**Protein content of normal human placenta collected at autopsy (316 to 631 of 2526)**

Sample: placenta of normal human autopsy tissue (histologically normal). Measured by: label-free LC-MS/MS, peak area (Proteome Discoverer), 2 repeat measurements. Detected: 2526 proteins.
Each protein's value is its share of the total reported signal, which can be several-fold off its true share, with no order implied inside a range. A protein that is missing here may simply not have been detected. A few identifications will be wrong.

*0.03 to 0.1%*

| Gene | Description |
| --- | --- |
| HADHB | Trifunctional enzyme subunit beta, mitochondrial |
| ITIH2 | Inter-alpha-trypsin inhibitor heavy chain H2 |
| PTBP1 | Polypyrimidine tract-binding protein 1 |
| TXNDC5 | Thioredoxin domain-containing protein 5 |

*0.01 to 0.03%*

| Symbol | Description |
| --- | --- |
| A1BG | Alpha-1B-glycoprotein |
| ACAA2 | 3-ketoacyl-CoA thiolase, mitochondrial |
| ACO1 | Cytoplasmic aconitate hydratase |
| ACSS1 | Acetyl-coenzyme A synthetase 2-like, mitochondrial |
| ACTR2 | Actin-related protein 2 |
| ACTR3 | Actin-related protein 3 |
| ADH5 | Alcohol dehydrogenase class-3 |
| ADIPOQ | Adiponectin |
| AFM | Afamin |
| AGT | Angiotensinogen |
| AHCY | Adenosylhomocysteinase |
| AKR7A2 | Aflatoxin B1 aldehyde reductase member 2 |
| ALAD | Delta-aminolevulinic acid dehydratase |
| ALDH1A1 | Aldehyde dehydrogenase 1A1 |
| ALDH4A1 | Delta-1-pyrroline-5-carboxylate dehydrogenase, mitochondrial |
| ALDH7A1 | Alpha-aminoadipic semialdehyde dehydrogenase |
| ALDH9A1 | 4-trimethylaminobutyraldehyde dehydrogenase |
| ALDOC | Fructose-bisphosphate aldolase C |
| ALPP | Alkaline phosphatase, placental type |
| AMBP | Protein AMBP |
| ANP32B | Acidic leucine-rich nuclear phosphoprotein 32 family member B |
| ANXA3 | Annexin A3 |
| ANXA4 | Annexin A4 |
| APOD | Apolipoprotein D |
| APOE | Apolipoprotein E |
| ARF3 | ADP-ribosylation factor 3 |
| ARF4 | ADP-ribosylation factor 4 |
| ARF5 | ADP-ribosylation factor 5 |
| ARHGAP1 | Rho GTPase-activating protein 1 |
| ARL6IP5 | PRA1 family protein 3 |
| ARPC2 | Actin-related protein 2/3 complex subunit 2 |
| ATIC | Bifunctional purine biosynthesis protein ATIC |
| ATP5F1D | ATP synthase F(1) complex subunit delta, mitochondrial |
| ATP5PF | ATP synthase peripheral stalk subunit F6, mitochondrial |
| BASP1 | Brain acid soluble protein 1 |
| BLVRB | Flavin reductase (NADPH) |
| C4A | Complement C4-A |
| C4B | Complement C4-B |
| CA2 | Carbonic anhydrase 2 |
| CALU | Calumenin |
| CAPN6 | Calpain-6 |
| CAPNS2 | Calpain small subunit 2 |
| CAPZA1 | F-actin-capping protein subunit alpha-1 |
| CAPZA2 | F-actin-capping protein subunit alpha-2 |
| CAPZB | F-actin-capping protein subunit beta |
| CAV1 | Caveolin-1 |
| CBX3 | Chromobox protein homolog 3 |
| CCT2 | T-complex protein 1 subunit beta |
| CCT8 | T-complex protein 1 subunit theta |
| CD44 | CD44 antigen |
| CD59 | CD59 glycoprotein |
| CDC37 | Hsp90 co-chaperone Cdc37 |
| CDC42 | Cell division control protein 42 homolog |
| CFB | Complement factor B |
| CFH | Complement factor H |
| CFL2 | Cofilin-2 |
| CIRBP | Cold-inducible RNA-binding protein |
| CKMT1A | Creatine kinase U-type, mitochondrial |
| CLIC4 | Chloride intracellular channel protein 4 |
| CLIC6 | Chloride intracellular channel protein 6 |
| CLTCL1 | Clathrin heavy chain 2 |
| CNPY2 | Protein canopy homolog 2 |
| COL14A1 | Collagen alpha-1(XIV) chain |
| COL18A1 | Collagen alpha-1(XVIII) chain |
| COPB1 | Coatomer subunit beta |
| COPB2 | Coatomer subunit beta' |
| COPG1 | Coatomer subunit gamma-1 |
| COPZ1 | Coatomer subunit zeta-1 |
| CRMP1 | Dihydropyrimidinase-related protein 1 |
| CROCC | Rootletin |
| CTNNA1 | Catenin alpha-1 |
| CTSB | Cathepsin B |
| CTSC | Dipeptidyl peptidase 1 |
| CTSL | Procathepsin L |
| CYB5A | Cytochrome b5 |
| CYB5R3 | NADH-cytochrome b5 reductase 3 |
| DAD1 | Dolichyl-diphosphooligosaccharide--protein glycosyltransferase subunit DAD1 |
| DCTN2 | Dynactin subunit 2 |
| DDAH2 | Putative hydrolase DDAH2 |
| DDB1 | DNA damage-binding protein 1 |
| DDX39A | ATP-dependent RNA helicase DDX39A |
| DDX39B | Spliceosome RNA helicase DDX39B |
| DECR1 | 2,4-dienoyl-CoA reductase [(3E)-enoyl-CoA-producing], mitochondrial |
| DEFA3 | Neutrophil defensin 3 |
| DHX9 | ATP-dependent RNA helicase A |
| DLD | Dihydrolipoyl dehydrogenase, mitochondrial |
| DLG1 | Disks large homolog 1 |
| DPP4 | Dipeptidyl peptidase 4 |
| DYNLL2 | Dynein light chain 2, cytoplasmic |
| ECI1 | Enoyl-CoA delta isomerase 1, mitochondrial |
| EEF1G | Elongation factor 1-gamma |
| EFTUD2 | 116 kDa U5 small nuclear ribonucleoprotein component |
| EHD1 | EH domain-containing protein 1 |
| EIF3G | Eukaryotic translation initiation factor 3 subunit G |
| EIF4A3 | Eukaryotic initiation factor 4A-III |
| ERAP1 | Endoplasmic reticulum aminopeptidase 1 |
| ESRP1 | Epithelial splicing regulatory protein 1 |
| ESRP2 | Epithelial splicing regulatory protein 2 |
| ETFB | Electron transfer flavoprotein subunit beta |
| F2 | Prothrombin |
| FABP4 | Fatty acid-binding protein, adipocyte |
| FBLN1 | Fibulin-1 |
| FDX1 | Adrenodoxin, mitochondrial |
| FGB | Fibrinogen beta chain |
| FGG | Fibrinogen gamma chain |
| FKBP2 | Peptidyl-prolyl cis-trans isomerase FKBP2 |
| FLNB | Filamin-B |
| GATD3B | Glutamine amidotransferase-like class 1 domain-containing protein 3B, mitochondrial |
| GDI2 | Rab GDP dissociation inhibitor beta |
| GLOD4 | Glyoxalase domain-containing protein 4 |
| GMPPA | Mannose-1-phosphate guanylyltransferase regulatory subunit alpha |
| GNB1 | Guanine nucleotide-binding protein G(I)/G(S)/G(T) subunit beta-1 |
| GNB2 | Guanine nucleotide-binding protein G(I)/G(S)/G(T) subunit beta-2 |
| GNB4 | Guanine nucleotide-binding protein subunit beta-4 |
| GOT2 | Aspartate aminotransferase, mitochondrial |
| GPX1 | Glutathione peroxidase 1 |
| GSTK1 | Glutathione S-transferase kappa 1 |
| H2BC19P | Putative histone H2B type 2-D |
| HBM | Hemoglobin subunit mu |
| HDGF | Hepatoma-derived growth factor |
| HIBADH | 3-hydroxyisobutyrate dehydrogenase, mitochondrial |
| HINT1 | Adenosine 5'-monophosphoramidase HINT1 |
| HINT2 | Adenosine 5'-monophosphoramidase HINT2 |
| HMGB2 | High mobility group protein B2 |
| HNRNPH3 | Heterogeneous nuclear ribonucleoprotein H3 |
| HNRNPL | Heterogeneous nuclear ribonucleoprotein L |
| HNRNPM | Heterogeneous nuclear ribonucleoprotein M |
| HNRNPR | Heterogeneous nuclear ribonucleoprotein R |
| HNRNPU | Heterogeneous nuclear ribonucleoprotein U |
| HSD17B2 | 17-beta-hydroxysteroid dehydrogenase type 2 |
| HSPA4 | Heat shock 70 kDa protein 4 |
| HSPB6 | Heat shock protein beta-6 |
| HYOU1 | Hypoxia up-regulated protein 1 |
| IDH1 | Isocitrate dehydrogenase [NADP] cytoplasmic |
| IDH3A | Isocitrate dehydrogenase [NAD] subunit alpha, mitochondrial |
| IGHA1 | Immunoglobulin heavy constant alpha 1 |
| IGHM | Immunoglobulin heavy constant mu |
| IGKV2-28 | Immunoglobulin kappa variable 2-28 |
| IGKV2D-30 | Immunoglobulin kappa variable 2D-30 |
| IGKV3-15 | Immunoglobulin kappa variable 3-15 |
| IGKV3D-11 | Immunoglobulin kappa variable 3D-11 |
| ILF3 | Interleukin enhancer-binding factor 3 |
| ILVBL | 2-hydroxyacyl-CoA lyase 2 |
| IQGAP2 | Ras GTPase-activating-like protein IQGAP2 |
| ITGB1 | Integrin beta-1 |
| ITIH1 | Inter-alpha-trypsin inhibitor heavy chain H1 |
| ITIH4 | Inter-alpha-trypsin inhibitor heavy chain H4 |
| KCTD12 | BTB/POZ domain-containing protein KCTD12 |
| KNG1 | Kininogen-1 |
| KPNB1 | Importin subunit beta-1 |
| KRT1 | Keratin, type II cytoskeletal 1 |
| KRT18 | Keratin, type I cytoskeletal 18 |
| KRT2 | Keratin, type II cytoskeletal 2 epidermal |
| KRT4 | Keratin, type II cytoskeletal 4 |
| LAMC1 | Laminin subunit gamma-1 |
| LAMP1 | Lysosome-associated membrane glycoprotein 1 |
| LASP1 | LIM and SH3 domain protein 1 |
| LCP1 | Plastin-2 |
| LGALS1 | Galectin-1 |
| LGMN | Legumain |
| LMNB2 | Lamin-B2 |
| LSM2 | U6 snRNA-associated Sm-like protein LSm2 |
| LUM | Lumican |
| MAP4 | Microtubule-associated protein 4 |
| MOGS | Mannosyl-oligosaccharide glucosidase |
| MTAP | S-methyl-5'-thioadenosine phosphorylase |
| MYH9 | Myosin-9 |
| MYL12A | Myosin regulatory light chain 12A |
| NACA | Nascent polypeptide-associated complex subunit alpha, muscle-specific form |
| NAP1L1 | Nucleosome assembly protein 1-like 1 |
| NHERF1 | Na(+)/H(+) exchange regulatory cofactor NHE-RF1 |
| NIBAN2 | Protein Niban 2 |
| NME2 | Nucleoside diphosphate kinase B |
| OGDH | 2-oxoglutarate dehydrogenase complex component E1 |
| ORM2 | Alpha-1-acid glycoprotein 2 |
| OSTF1 | Osteoclast-stimulating factor 1 |
| OTUB1 | Ubiquitin thioesterase OTUB1 |
| PAFAH1B2 | Platelet-activating factor acetylhydrolase IB subunit alpha2 |
| PCBP1 | Poly(rC)-binding protein 1 |
| PCBP2 | Poly(rC)-binding protein 2 |
| PCBP3 | Poly(rC)-binding protein 3 |
| PCYOX1 | Prenylcysteine oxidase 1 |
| PDHB | Pyruvate dehydrogenase E1 component subunit beta, mitochondrial |
| PDLIM1 | PDZ and LIM domain protein 1 |
| PDLIM2 | PDZ and LIM domain protein 2 |
| PGAM2 | Phosphoglycerate mutase 2 |
| PGD | 6-phosphogluconate dehydrogenase, decarboxylating |
| PGLS | 6-phosphogluconolactonase |
| PGM2 | Phosphopentomutase |
| PGRMC2 | Membrane-associated progesterone receptor component 2 |
| PICALM | Phosphatidylinositol-binding clathrin assembly protein |
| PKLR | Pyruvate kinase PKLR |
| PLEC | Plectin |
| PLG | Plasminogen |
| PLIN3 | Perilipin-3 |
| PLS3 | Plastin-3 |
| POR | NADPH--cytochrome P450 reductase |
| PPP1CA | Serine/threonine-protein phosphatase PP1-alpha catalytic subunit |
| PPP1CB | Serine/threonine-protein phosphatase PP1-beta catalytic subunit |
| PPP1CC | Serine/threonine-protein phosphatase PP1-gamma catalytic subunit |
| PPP2R1A | Serine/threonine-protein phosphatase 2A 65 kDa regulatory subunit A alpha isoform |
| PRDX4 | Peroxiredoxin-4 |
| PROCR | Endothelial protein C receptor |
| PSG11 | Pregnancy-specific beta-1-glycoprotein 11 |
| PSG2 | Pregnancy-specific beta-1-glycoprotein 2 |
| PSG4 | Pregnancy-specific beta-1-glycoprotein 4 |
| PSMA1 | Proteasome subunit alpha type-1 |
| PSMA2 | Proteasome subunit alpha type-2 |
| PSMA4 | Proteasome subunit alpha type-4 |
| PSMA5 | Proteasome subunit alpha type-5 |
| PSMA6 | Proteasome subunit alpha type-6 |
| PSMA7 | Proteasome subunit alpha type-7 |
| PSMA8 | Proteasome subunit alpha-type 8 |
| PSMB2 | Proteasome subunit beta type-2 |
| PSMB3 | Proteasome subunit beta type-3 |
| PSME1 | Proteasome activator complex subunit 1 |
| PTGES3 | Prostaglandin E synthase 3 |
| PTMS | Parathymosin |
| PURA | Transcriptional activator protein Pur-alpha |
| RAB25 | Ras-related protein Rab-25 |
| RAB2A | Ras-related protein Rab-2A |
| RAB4B | Ras-related protein Rab-4B |
| RAB5A | Ras-related protein Rab-5A |
| RAB6A | Ras-related protein Rab-6A |
| RAD23B | UV excision repair protein RAD23 homolog B |
| RAP1A | Ras-related protein Rap-1A |
| RAP1B | Ras-related protein Rap-1b |
| RAP1BL | Ras-related protein Rap-1b-like protein |
| RBMX | RNA-binding motif protein, X chromosome |
| RCN1 | Reticulocalbin-1 |
| RHOA | Transforming protein RhoA |
| RHOC | Rho-related GTP-binding protein RhoC |
| RPL11 | Large ribosomal subunit protein uL5 |
| RPL12 | Large ribosomal subunit protein uL11 |
| RPL14 | Large ribosomal subunit protein eL14 |
| RPL18 | Large ribosomal subunit protein eL18 |
| RPL22 | Large ribosomal subunit protein eL22 |
| RPL23 | Large ribosomal subunit protein uL14 |
| RPL23A | Large ribosomal subunit protein uL23 |
| RPL27 | Large ribosomal subunit protein eL27 |
| RPL27A | Large ribosomal subunit protein uL15 |
| RPL30 | Large ribosomal subunit protein eL30 |
| RPL35 | Large ribosomal subunit protein uL29 |
| RPL6 | Large ribosomal subunit protein eL6 |
| RPN1 | Dolichyl-diphosphooligosaccharide--protein glycosyltransferase subunit 1 |
| RPN2 | Dolichyl-diphosphooligosaccharide--protein glycosyltransferase subunit 2 |
| RPS12 | Small ribosomal subunit protein eS12 |
| RPS13 | Small ribosomal subunit protein uS15 |
| RPS15A | Small ribosomal subunit protein uS8 |
| RPS16 | Small ribosomal subunit protein uS9 |
| RPS19 | Small ribosomal subunit protein eS19 |
| RPS2 | Small ribosomal subunit protein uS5 |
| RPS20 | Small ribosomal subunit protein uS10 |
| RPS25 | Small ribosomal subunit protein eS25 |
| RPS27A | Ubiquitin-ribosomal protein eS31 fusion protein |
| RPS28 | Small ribosomal subunit protein eS28 |
| RPS3 | Small ribosomal subunit protein uS3 |
| RPS5 | Small ribosomal subunit protein uS7 |
| RPS8 | Small ribosomal subunit protein eS8 |
| RPS9 | Small ribosomal subunit protein uS4 |
| RRBP1 | Ribosome-binding protein 1 |
| RTN4 | Reticulon-4 |
| S100A10 | Protein S100-A10 |
| S100A4 | Protein S100-A4 |
| SAR1A | Small COPII coat GTPase SAR1A |
| SAR1B | Small COPII coat GTPase SAR1B |
| SEC22B | Vesicle-trafficking protein SEC22b |
| SELENBP1 | Methanethiol oxidase |
| SEPTIN14 | Septin-14 |
| SEPTIN2 | Septin-2 |
| SEPTIN7 | Septin-7 |
| SERPINA3 | Alpha-1-antichymotrypsin |
| SERPINA4 | Kallistatin |
| SERPINB1 | Leukocyte elastase inhibitor |
| SERPINB2 | Plasminogen activator inhibitor 2 |
| SERPINB6 | Serpin B6 |
| SERPINB8 | Serpin B8 |
| SERPING1 | Plasma protease C1 inhibitor |
| SERPINI2 | Serpin I2 |
| SFPQ | Splicing factor, proline- and glutamine-rich |
| SLC4A1 | Band 3 anion transport protein |
| SNAP91 | Clathrin coat assembly protein AP180 |
| SND1 | Staphylococcal nuclease domain-containing protein 1 |
| SORBS2 | Sorbin and SH3 domain-containing protein 2 |
| SPTAN1 | Spectrin alpha chain, non-erythrocytic 1 |
| SRSF2 | Serine/arginine-rich splicing factor 2 |
| SRSF4 | Serine/arginine-rich splicing factor 4 |
| SRSF5 | Serine/arginine-rich splicing factor 5 |
| SRSF6 | Serine/arginine-rich splicing factor 6 |
| SRSF7 | Serine/arginine-rich splicing factor 7 |
| SSB | Lupus La protein |
| STIP1 | Stress-induced-phosphoprotein 1 |
| STS | Steryl-sulfatase |
| SUB1 | Activated RNA polymerase II transcriptional coactivator p15 |
| SUCLG1 | Succinate--CoA ligase [ADP/GDP-forming] subunit alpha, mitochondrial |
| SUCLG2 | Succinate--CoA ligase [GDP-forming] subunit beta, mitochondrial |
| SYNCRIP | Heterogeneous nuclear ribonucleoprotein Q |
| TBCA | Tubulin-specific chaperone A |
| TMEM109 | Voltage-gated monoatomic cation channel TMEM109 |
| TMEM33 | Transmembrane protein 33 |
| TPPP3 | Tubulin polymerization-promoting protein family member 3 |
| TPT1 | Translationally-controlled tumor protein |
| TXN | Thioredoxin |
| TXNDC12 | Thioredoxin domain-containing protein 12 |
| UBE2L3 | Ubiquitin-conjugating enzyme E2 L3 |
| UBE2L5 | Ubiquitin-conjugating enzyme E2 L5 |
| UBE2N | Ubiquitin-conjugating enzyme E2 N |
| UGP2 | UTP--glucose-1-phosphate uridylyltransferase |
| USP5 | Ubiquitin carboxyl-terminal hydrolase 5 |
| VAPA | Vesicle-associated membrane protein-associated protein A |
| VAT1 | Synaptic vesicle membrane protein VAT-1 homolog |
| WDR1 | WD repeat-containing protein 1 |